Proteins co-immunoprecipitating with the deadenylase PAN2 from human cultured cells, compared with an anti-Myc control

PAN2 is the catalytic subunit of the PAN2–PAN3 complex, one of the two main cytoplasmic deadenylases that shorten mRNA poly(A) tails. PAN3 recruits the complex to the cytoplasmic poly(A)-binding protein. PAN2 was immunoprecipitated from RNase A-treated lysates of human cultured cells and compared with an irrelevant anti-Myc antibody precipitate.

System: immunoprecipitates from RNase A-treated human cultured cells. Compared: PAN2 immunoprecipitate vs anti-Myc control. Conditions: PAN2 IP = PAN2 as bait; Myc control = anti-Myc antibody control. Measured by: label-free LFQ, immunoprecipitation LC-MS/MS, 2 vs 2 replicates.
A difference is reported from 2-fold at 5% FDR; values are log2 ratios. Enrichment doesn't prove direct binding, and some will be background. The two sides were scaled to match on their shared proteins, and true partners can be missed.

Of 295 proteins compared, 1 was enriched.

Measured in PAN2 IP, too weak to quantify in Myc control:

| gene name | protein id | protein | replicates detected |
| --- | --- | --- | --- |
| PAN2 | Q504Q3 | PAN2-PAN3 deadenylation complex catalytic subunit PAN2 | 2/2 |

Of 290 proteins tested, one passed the strict test for enrichment over the control: the bait itself. Its partner PAN3 is not among the enriched proteins. This suggests the complex was recovered poorly, was below detection, or fell short of the strict cutoff under these conditions.